**RMND1 – Required for meiotic nuclear division 1 homolog, Sus scrofa**

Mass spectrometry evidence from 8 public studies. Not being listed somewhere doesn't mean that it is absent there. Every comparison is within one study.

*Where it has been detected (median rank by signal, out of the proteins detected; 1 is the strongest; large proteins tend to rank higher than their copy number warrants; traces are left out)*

  anterior pituitary cells: no. 1700 of 6400 (1 study)
  granulosa cells: no. 2000 of 4300 (1 study)
  kidney: no. 1900 of 3300 (1 study)
  ileum: no. 2000 of 3300 (1 study)
  caudate nucleus: no. 2500 of 5100 (1 study)
  jejunum: no. 2100 of 3500 (1 study)
  liver: no. 3100 of 5600 (1 study)
  pituitary gland: no. 4000 of 6400 (1 study)
  pancreatic ductal organoids: no. 4900 of 8300 (1 study)